Protein content of Synechococcus elongatus PCC 7942 cells carrying an engineered degron system (rows 1–190 of 762)

Synechococcus elongatus PCC 7942 is a model freshwater cyanobacterium used for studying photosynthesis and the circadian clock, and for engineering bioindustrial strains. The cells carry an engineered degron tool, in which a short tag targets a protein for controlled degradation once the system is induced. This sample combines uninduced cultures with cultures induced for 2 or 4 hours, so it describes the overall protein content of the engineered strain and not any single condition.

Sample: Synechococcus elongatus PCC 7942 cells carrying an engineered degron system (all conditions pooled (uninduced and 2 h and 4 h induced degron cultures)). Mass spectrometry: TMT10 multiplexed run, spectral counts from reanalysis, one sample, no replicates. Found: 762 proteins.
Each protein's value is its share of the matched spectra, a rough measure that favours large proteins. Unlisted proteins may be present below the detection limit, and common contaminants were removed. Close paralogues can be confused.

cpcB1 – C-phycocyanin beta subunit [P06539]; 45000 ppm
tuf – Elongation factor Tu [P33171]; 18000 ppm
cpcA1 – C-phycocyanin alpha subunit [P13530]; 18000 ppm
Synpcc7942_0326 – Allophycocyanin, beta subunit [Q31RG1]; 15000 ppm
Synpcc7942_0327 – Allophycocyanin alpha chain [Q31RG0]; 14000 ppm
Synpcc7942_0328 – Phycobiliprotein ApcE [Q31RF9]; 14000 ppm
cbbL – Ribulose bisphosphate carboxylase large chain [Q31NB3]; 14000 ppm
groEL – Chaperonin GroEL [P22879]; 12000 ppm
Synpcc7942_2156 – Glutamine synthetase [Q31L83]; 9500 ppm
Synpcc7942_2030 – Phycobilisome rod-core linker polypeptide [Q31LK9]; 8100 ppm
Synpcc7942_0505 – D-fructose 1,6-bisphosphatase class 2/sedoheptulose 1,7-bisphosphatase [Q31QY2]; 7600 ppm
Synpcc7942_1050 – Phycobilisome rod linker polypeptide [Q31PD9]; 7500 ppm
dnaK2 – Chaperone protein dnaK2 [P50021]; 7300 ppm
psbO – Photosystem II extrinsic protein O [P11472]; 7100 ppm
glnB – Nitrogen regulatory protein P-II [P0A3F4]; 7000 ppm
Synpcc7942_0260 – ATPase [Q31RM7]; 6800 ppm
psbB – Photosystem II CP47 reaction center protein [P31094]; 6200 ppm
rpoC2 – DNA-directed RNA polymerase subunit beta' [Q31N15]; 6100 ppm
fusA – Elongation factor G [Q31PV4]; 5900 ppm
Synpcc7942_0978 – Ferredoxin--NADP reductase [Q31PL1]; 5500 ppm
rpoB – DNA-directed RNA polymerase subunit beta [Q31N17]; 5400 ppm
atpD – ATP synthase subunit beta [Q31KS4]; 5400 ppm
gap2 – Glyceraldehyde-3-phosphate dehydrogenase [Q9R6W2]; 5100 ppm
tig – Trigger factor [Q935Z3]; 4600 ppm
ilvC – Ketol-acid reductoisomerase (NADP(+)) [Q31MY7]; 4500 ppm
pgk – Phosphoglycerate kinase [Q31P73]; 4200 ppm
tsf – Elongation factor Ts [Q31K58]; 4200 ppm
Synpcc7942_0977 – Phosphoribulokinase [Q31PL2]; 4000 ppm
rplA – Large ribosomal subunit protein uL1 [Q31QK4]; 3900 ppm
nirA – Ferredoxin--nitrite reductase [P39661]; 3900 ppm
Synpcc7942_0538 – Transketolase [Q31QU9]; 3800 ppm
Synpcc7942_1049 – Phycobilisome rod linker polypeptide [Q31PE0]; 3800 ppm
atpA – ATP synthase subunit alpha [Q31RF1]; 3800 ppm
Synpcc7942_1831 – IMP dehydrogenase related 2 [Q31M58]; 3800 ppm
Synpcc7942_1198 – Dihydrolipoyl dehydrogenase [Q31NZ1]; 3700 ppm
Synpcc7942_0694 – SSU ribosomal protein S1P [Q31QE3]; 3700 ppm
pnp – Polyribonucleotide nucleotidyltransferase [Q31KE9]; 3600 ppm
Synpcc7942_0890 – glutamate synthase (ferredoxin) [Q31PU9]; 3500 ppm
glgC – Glucose-1-phosphate adenylyltransferase [Q31QN4]; 3500 ppm
psbC – Photosystem II CP43 reaction center protein [P11004]; 3500 ppm
rplL – Large ribosomal subunit protein bL12 [Q31QK6]; 3400 ppm
hemC – Porphobilinogen deaminase [Q31PM2]; 3400 ppm
rplE – Large ribosomal subunit protein uL5 [Q31L19]; 3300 ppm
zwf – Glucose-6-phosphate 1-dehydrogenase [P29686]; 3300 ppm
apcF – Allophycocyanin, beta subunit [O50209]; 3300 ppm
hemE – Uroporphyrinogen decarboxylase [P16891]; 3300 ppm
Synpcc7942_1002 – Photosystem I reaction center subunit II [Q31PI7]; 3300 ppm
aspS – Aspartate--tRNA(Asp/Asn) ligase [Q31NM6]; 3300 ppm
hemL – Glutamate-1-semialdehyde 2,1-aminomutase [Q31QJ2]; 3200 ppm
Synpcc7942_1453 – Probable transcriptional regulator ycf27 [Q31N86]; 3200 ppm
SEA0022 – Protochlorophyllide reductase [Q935X4]; 3200 ppm
groES – Co-chaperonin GroES [P22880]; 3100 ppm
leuB – 3-isopropylmalate dehydrogenase [Q31N34]; 3100 ppm
rpsJ – Small ribosomal subunit protein uS10 [Q31PV6]; 3000 ppm
Synpcc7942_1250 – Photosystem I reaction center subunit III [Q31NT9]; 3000 ppm
Synpcc7942_0098 – Pyruvate kinase [Q31S39]; 3000 ppm
hemB – Delta-aminolevulinic acid dehydratase [P43087]; 3000 ppm
carB – Carbamoyl phosphate synthase large chain [Q31QC6]; 3000 ppm
petE – Plastocyanin [P55020]; 2900 ppm
Synpcc7942_0240 – Allophycocyanin alpha-B chain [Q31RP7]; 2900 ppm
infB – Translation initiation factor IF-2 [Q31LL9]; 2900 ppm
Synpcc7942_0700 – UspA domain-containing protein [Q31QD7]; 2900 ppm
Synpcc7942_0191 – Serine--glyoxylate transaminase [Q31RU6]; 2900 ppm
rpsK – Small ribosomal subunit protein uS11 [Q31L29]; 2900 ppm
rpoA – DNA-directed RNA polymerase subunit alpha [Q31L30]; 2900 ppm
Synpcc7942_1015 – Methyl-accepting chemotaxis sensory transducer [Q31PH4]; 2800 ppm
Synpcc7942_1501 – D-3-phosphoglycerate dehydrogenase [Q31N38]; 2800 ppm
Synpcc7942_0259 – Uncharacterized protein [Q31RM8]; 2700 ppm
Synpcc7942_2071 – ATPase [Q31LG8]; 2700 ppm
Synpcc7942_0903 – Aconitate hydratase B [Q31PT6]; 2700 ppm
rpoC1 – DNA-directed RNA polymerase subunit gamma [P42079]; 2700 ppm
katG – Catalase-peroxidase [Q31MN3]; 2700 ppm
secA – Protein translocase subunit SecA [Q55357]; 2600 ppm
Synpcc7942_0013 – Uncharacterized protein [Q31SC4]; 2600 ppm
Synpcc7942_0919 – YlqD protein [Q31PS0]; 2600 ppm
rplD – Large ribosomal subunit protein uL4 [Q31L08]; 2600 ppm
nusA – Transcription termination/antitermination protein NusA [Q31LL7]; 2500 ppm
psbV – Photosystem II extrinsic protein V [Q31LM9]; 2500 ppm
purL – Phosphoribosylformylglycinamidine synthase subunit PurL [Q55041]; 2500 ppm
ffh – Signal recognition particle protein [Q55311]; 2500 ppm
gatA – Glutamyl-tRNA(Gln) amidotransferase subunit A [Q31LC2]; 2500 ppm
Synpcc7942_1397 – Uncharacterized protein [Q31NE2]; 2500 ppm
idiA – Iron deficiency-induced protein A [Q31L64]; 2500 ppm
rpsB – Small ribosomal subunit protein uS2 [Q31K59]; 2400 ppm
Synpcc7942_2248 – Bacterial nucleoid protein Hbs [Q31KZ1]; 2400 ppm
rplJ – Large ribosomal subunit protein uL10 [Q31QK5]; 2400 ppm
gnd – 6-phosphogluconate dehydrogenase, decarboxylating [P21577]; 2400 ppm
pepA – Probable cytosol aminopeptidase [O06865]; 2400 ppm
Synpcc7942_1999 – RNA-binding region RNP-1 [Q31LP0]; 2400 ppm
gyrA – DNA gyrase subunit A [Q31RN3]; 2400 ppm
pheT – Phenylalanine--tRNA ligase beta subunit [P74764]; 2400 ppm
sat – Sulfate adenylyltransferase [Q31RJ2]; 2300 ppm
Synpcc7942_0583 – Mg-protoporphyrin IX chelatase [Q31QQ4]; 2300 ppm
rplC – Large ribosomal subunit protein uL3 [Q31L07]; 2300 ppm
Synpcc7942_1014 – histidine kinase [Q31PH5]; 2300 ppm
tal – Transaldolase [Q31KU2]; 2300 ppm
rpsH – Small ribosomal subunit protein uS8 [Q31L20]; 2300 ppm
Synpcc7942_0391 – DUF1400 domain-containing protein [Q31R96]; 2300 ppm
ccmM – Carboxysome assembly protein CcmM [Q03513]; 2200 ppm
cbbA – Fructose-1,6-bisphosphate aldolase [Q8VW88]; 2200 ppm
Synpcc7942_2070 – Twitching motility protein [Q31LG9]; 2200 ppm
Synpcc7942_0385 – Geranylgeranyl reductase [Q31RA2]; 2100 ppm
Synpcc7942_1911 – Cold shock protein [Q31LX8]; 2100 ppm
Synpcc7942_0794 – Membrane-associated 30 kD protein-like [Q31Q43]; 2100 ppm
Synpcc7942_0464 – Nucleoid-associated protein Synpcc7942_0464 [Q8GMT0]; 2100 ppm
Synpcc7942_0126 – Enoyl-[acyl-carrier-protein] reductase [Q31S11]; 2100 ppm
sphX – Protein SphX [P39665]; 2100 ppm
nrtC – Nitrate import ATP-binding protein NrtC [P38045]; 2100 ppm
glyA – Serine hydroxymethyltransferase [Q31RK5]; 2100 ppm
petA – Cytochrome f [Q31NV8]; 2000 ppm
rplK – Large ribosomal subunit protein uL11 [Q31QK3]; 2000 ppm
rpsC – Small ribosomal subunit protein uS3 [Q31L13]; 2000 ppm
purA – Adenylosuccinate synthetase [Q31KI0]; 2000 ppm
rpsF – Small ribosomal subunit protein bS6 [Q31SC5]; 2000 ppm
grpE – Protein GrpE [Q59984]; 2000 ppm
opcA – Putative OxPP cycle protein OpcA [Q54709]; 2000 ppm
Synpcc7942_1466 – Cysteine synthase [Q31N73]; 2000 ppm
Synpcc7942_2180 – thioredoxin-dependent peroxiredoxin [Q31L59]; 2000 ppm
rpsM – Small ribosomal subunit protein uS13 [Q31L28]; 2000 ppm
psbA2 – Photosystem II protein D1 2 [P04997]; 2000 ppm
Synpcc7942_0158 – Rhodanese-like [Q31RX9]; 2000 ppm
Synpcc7942_1068 – Dihydrolipoamide acetyltransferase component of pyruvate dehydrogenase complex [Q31PC1]; 2000 ppm
psaA – Photosystem I P700 chlorophyll a apoprotein A1 [Q31LJ0]; 2000 ppm
Synpcc7942_0682 – Uncharacterized protein [Q31QF5]; 2000 ppm
ppa – Inorganic pyrophosphatase [Q31NF6]; 2000 ppm
rpsI – Small ribosomal subunit protein uS9 [Q31L34]; 1900 ppm
psbU – Photosystem II extrinsic protein U [Q31M07]; 1900 ppm
Synpcc7942_1719 – Isocitrate dehydrogenase [Q31MH0]; 1900 ppm
Synpcc7942_2080 – Probable phosphoketolase [Q31LF9]; 1900 ppm
ilvE – Branched-chain-amino-acid aminotransferase [Q31PG0]; 1900 ppm
Synpcc7942_2368 – Secretion protein HlyD [Q31KM1]; 1900 ppm
folE – GTP cyclohydrolase 1 [Q54769]; 1800 ppm
ychF – Ribosome-binding ATPase YchF [Q31QT3]; 1800 ppm
rplU – Large ribosomal subunit protein bL21 [Q9Z3H5]; 1800 ppm
Synpcc7942_0156 – phosphoglucomutase (alpha-D-glucose-1,6-bisphosphate-dependent) [Q31RY1]; 1800 ppm
Synpcc7942_2160 – Alanine-glyoxylate aminotransferase [Q31L79]; 1800 ppm
purD – Phosphoribosylamine--glycine ligase [Q31PR4]; 1700 ppm
Synpcc7942_0304 – Plastoquinone biosynthesis coenzyme/ Coq4 family protein [Q31RI3]; 1700 ppm
psaB – Photosystem I P700 chlorophyll a apoprotein A2 [Q31LJ1]; 1700 ppm
trxA – Thioredoxin 1 [P12243]; 1700 ppm
SEB0035 – DNA gyrase subunit B [Q8GIT7]; 1700 ppm
Synpcc7942_0169 – Glutamate-ammonia ligase, glutamine synthetase type III [Q31RW8]; 1700 ppm
argS – Arginine--tRNA ligase [Q8KPU9]; 1700 ppm
SEA0026 – Band 7 protein [Q54705]; 1700 ppm
Synpcc7942_2444 – Phosphate-binding protein [Q31KE5]; 1600 ppm
gltX – Glutamate--tRNA ligase [Q8L1E5]; 1600 ppm
acsA – Acetyl-coenzyme A synthetase [Q31NI7]; 1600 ppm
Synpcc7942_1862 – Tic22-like [Q31M27]; 1600 ppm
Synpcc7942_0712 – Carboxyl-terminal-processing protease [Q31QC5]; 1600 ppm
rplN – Large ribosomal subunit protein uL14 [Q31L17]; 1600 ppm
Synpcc7942_0843 – Uncharacterized protein [Q31PZ5]; 1600 ppm
Synpcc7942_1885 – HAD-superfamily hydrolase subfamily IA, variant 3 [Q31M04]; 1600 ppm
glyS – Glycine--tRNA ligase beta subunit [Q31SB9]; 1600 ppm
sodB – Superoxide dismutase [Fe] [P18655]; 1600 ppm
gatB – Aspartyl/glutamyl-tRNA(Asn/Gln) amidotransferase subunit B [Q31S19]; 1600 ppm
atpG – ATP synthase gamma chain [Q31RF0]; 1600 ppm
Synpcc7942_0488 – Dihydroorotase, multifunctional complex type [Q31QZ9]; 1600 ppm
ndhH – NAD(P)H-quinone oxidoreductase subunit H [Q31ME6]; 1600 ppm
Synpcc7942_0143 – Pyruvate/2-oxoglutarate dehydrogenase complex dehydrogenase (E1) component [Q31RZ4]; 1600 ppm
Synpcc7942_0315 – Adenylosuccinate lyase [Q31RH2]; 1500 ppm
Synpcc7942_2483 – Uncharacterized protein [Q31KA6]; 1500 ppm
Synpcc7942_2449 – 1-Cys peroxiredoxin [Q31KE0]; 1500 ppm
pdhA – Pyruvate dehydrogenase E1 component subunit alpha [Q31LU5]; 1500 ppm
Synpcc7942_0858 – Methyl-accepting chemotaxis sensory transducer with phytochrome sensor [Q31PY1]; 1500 ppm
nrtA – Nitrate/nitrite binding protein NrtA [P38043]; 1500 ppm
purH – Bifunctional purine biosynthesis protein PurH [Q31R91]; 1500 ppm
psaC – Photosystem I iron-sulfur center [Q31QV2]; 1500 ppm
rpsD – Small ribosomal subunit protein uS4 [Q31N52]; 1500 ppm
ileS – Isoleucine--tRNA ligase [Q31KF2]; 1500 ppm
ahcY – Adenosylhomocysteinase [Q31QL9]; 1500 ppm
recA – Protein RecA [Q31RD9]; 1500 ppm
rpsG – Small ribosomal subunit protein uS7 [Q31PV3]; 1500 ppm
metK – S-adenosylmethionine synthase [Q31KC6]; 1500 ppm
rpsL – Small ribosomal subunit protein uS12 [P63200]; 1500 ppm
rpsA – Small ribosomal subunit protein bS1 [O33698]; 1500 ppm
rpsQ – Small ribosomal subunit protein uS17 [Q31L16]; 1500 ppm
Synpcc7942_2255 – SpoVT-AbrB domain-containing protein [Q31KY4]; 1500 ppm
Synpcc7942_1105 – Iron-sulfur cluster carrier protein [Q31P84]; 1500 ppm
adk – Adenylate kinase [Q31L26]; 1500 ppm
Synpcc7942_2453 – Type IV pilus assembly protein PilM [Q31KD6]; 1500 ppm
kaiC – Circadian clock oscillator protein KaiC [Q79PF4]; 1500 ppm
rplS – Large ribosomal subunit protein bL19 [Q31K48]; 1400 ppm
Synpcc7942_1638 – UPF0367 protein Synpcc7942_1638 [Q31MQ1]; 1400 ppm
pheS – Phenylalanine--tRNA ligase alpha subunit [Q31LH5]; 1400 ppm
guaA – GMP synthase [glutamine-hydrolyzing] [Q31RU8]; 1400 ppm
Synpcc7942_1372 – Methionine synthase [Q31NG7]; 1400 ppm
leuA – 2-isopropylmalate synthase [Q31NC9]; 1400 ppm
rplP – Large ribosomal subunit protein uL16 [Q31L14]; 1400 ppm
Synpcc7942_1736 – Iron-regulated ABC transporter ATPase subunit SufC [Q31MF3]; 1400 ppm
clpB1 – Chaperone protein ClpB 1 [P53533]; 1400 ppm

The light-harvesting phycobilisome dominates the top of the list, alongside elongation factor EF-Tu: phycocyanin and allophycocyanin subunits, the ApcE core-membrane linker and several rod linkers. Next come the carbon-fixing Rubisco large chain, Calvin cycle enzymes such as the fructose/sedoheptulose bisphosphatase, phosphoribulokinase and transketolase, and abundant translation factors and chaperones (GroEL, DnaK2, EF-G). Glutamine synthetase and the nitrogen regulator P-II rank high, which reflects the central role of nitrogen assimilation in this organism. Values are each protein's share of all spectra, not absolute amounts.